**Pi3K68D – LD28067p, Drosophila melanogaster**

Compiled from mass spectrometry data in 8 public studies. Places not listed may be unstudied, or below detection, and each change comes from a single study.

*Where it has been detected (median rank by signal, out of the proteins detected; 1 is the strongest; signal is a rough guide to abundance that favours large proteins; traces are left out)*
S2R+ cells [rank 1100 of 4200 (1 study)]
testis [rank 1700 of 5700 (1 study)]
prepupa [rank 3200 of 6900 (1 study)]
head [rank 3200 of 5800 (2 studies, 3200 to 3300)]
larva [rank 3300 of 5100 (2 studies, 2900 to 3600)]

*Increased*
POLγ exonuclease-deficient mtDNA mutator vs tamas wild-type control [fat body of third instar Drosophila melanogaster larvae]: 5.3-fold (n=4)

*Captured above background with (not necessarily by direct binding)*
UV crosslinked vs non-crosslinked [oligo-dT polyA+ RNA pull-downs from Drosophila S2 cells]: quantified only in UV (n=3)
detour:GFP pull-down vs GFP alone [anti-GFP pull-downs from Drosophila S2 cells vs anti-GFP pull-downs from Drosophila S2 cells expressing GFP]: quantified only in detour:GFP (n=3)